== MMP0155 CRM domain-containing protein, Methanococcus maripaludis ==

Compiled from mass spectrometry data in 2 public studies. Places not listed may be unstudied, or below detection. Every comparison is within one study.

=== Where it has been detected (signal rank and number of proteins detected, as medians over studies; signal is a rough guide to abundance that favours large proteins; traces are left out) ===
  cultured cells  rank 320 of 1200 (2 studies, 170 to 460)
  cultured cells (Methanococcus maripaludis with Desulfovibrio vulgaris)  rank 740 of 3000 (1 study)

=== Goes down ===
  HR2 coculture sample 1000 vs ancestral coculture — syntrophic coculture of Methanococcus maripaludis and Desulfovibrio vulgaris — 2.7-fold (n=5)